mazF Endoribonuclease toxin MazF in Escherichia coli

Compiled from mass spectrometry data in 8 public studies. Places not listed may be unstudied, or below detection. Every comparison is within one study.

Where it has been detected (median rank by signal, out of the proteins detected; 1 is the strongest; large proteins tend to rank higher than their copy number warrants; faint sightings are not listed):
cultured cells | #1500 of 2200 (5 studies, 1300 to 1800)
cultured cells (Escherichia coli with Escherichia virus T7) | #1900 of 2700 (1 study)

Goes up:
soluble fraction of E. coli delta metC cells grown in minimal medium to stationary phase | Resc4 expression vs natural metC expression | 1.6× (n=3)

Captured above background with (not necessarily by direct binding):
pull-downs from Escherichia coli MG1655 lysate with immobilized DXPS-ABP 1 adducts | DXPS-ABP 1 adduct pull-down vs biotin control | 5.4× (n=3, technical repeats)